== Gem-associated protein 5 isoform X2 (gemin5), Danio rerio ==

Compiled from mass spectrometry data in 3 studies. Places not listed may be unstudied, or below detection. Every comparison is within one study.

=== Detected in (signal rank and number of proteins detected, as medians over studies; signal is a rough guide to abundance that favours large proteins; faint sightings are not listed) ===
* embryo; no. 2800 of 5700 (2 studies, 740 to 4900)
* PAC2 cells; no. 4100 of 6400 (1 study)

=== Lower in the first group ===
* zebrafish PAC2 embryonic cell line cultured cells | day 14 (stationary phase) vs day 8 (exponential phase) | 2.2× (n=4)
* zebrafish PAC2 embryonic cell line cultured cells | day 28 (late stationary phase) vs day 4 (early exponential phase) | 2.9× (n=3)
* zebrafish PAC2 embryonic cell line cultured cells | day 18 (early stationary phase) vs day 7 (mid-exponential phase) | 2.8× (n=3)